Title: SEPTIN9, Septin 9, Chlorocebus sabaeus [A0A0D9QYM1]

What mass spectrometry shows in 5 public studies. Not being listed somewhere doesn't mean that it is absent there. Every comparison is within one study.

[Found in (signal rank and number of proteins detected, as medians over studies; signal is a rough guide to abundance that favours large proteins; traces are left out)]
Vero E6 cells	no. 400 of 5100 (2 studies, 180 to 630)
Vero E6 cells (Chlorocebus sabaeus with Severe acute respiratory syndrome coronavirus 2)	no. 500 of 4300 (4 studies, 200 to 660)
COS-7 cells	no. 1600 of 7900 (1 study)